Ig-like domain-containing protein (A0A287AP28), Sus scrofa

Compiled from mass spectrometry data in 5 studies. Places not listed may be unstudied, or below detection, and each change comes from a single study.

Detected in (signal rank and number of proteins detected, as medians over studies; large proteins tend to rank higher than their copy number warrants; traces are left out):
- jejunum: no. 18 of 3500 (1 study)
- proximal colon: no. 81 of 3500 (1 study)
- distal colon: no. 91 of 3200 (1 study)
- stomach pylorus: no. 100 of 3000 (1 study)
- duodenum: no. 150 of 3500 (1 study)
- stomach fundus: no. 410 of 2400 (1 study)
- ileal contents: no. 190 of 270 (1 study)
- ileum: no. 800 of 3300 (1 study)
- cecum: no. 1000 of 3500 (1 study)

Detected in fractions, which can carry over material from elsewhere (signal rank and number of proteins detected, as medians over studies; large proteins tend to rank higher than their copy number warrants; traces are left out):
- seminal plasma, extracellular vesicles: no. 54 of 1200 (1 study)
- blood plasma, depleted of abundant proteins: no. 120 of 620 (2 studies, 6 to 220)